XP_003131820.1, 60S ribosomal protein L23a in Sus scrofa

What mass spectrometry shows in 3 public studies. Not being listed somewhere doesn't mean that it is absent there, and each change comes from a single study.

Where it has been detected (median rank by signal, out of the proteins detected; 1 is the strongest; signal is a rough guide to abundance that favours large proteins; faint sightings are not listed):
* muscle satellite cells  no. 120 of 2700 (1 study)
* skeletal muscle (upper arm)  no. 510 of 1600 (1 study)
* skeletal muscle  no. 540 of 1800 (2 studies, 410 to 680)
* heart  no. 580 of 1700 (1 study)
* skeletal muscle (thigh)  no. 880 of 1700 (1 study)
* triceps brachii muscle  no. 660 of 950 (1 study)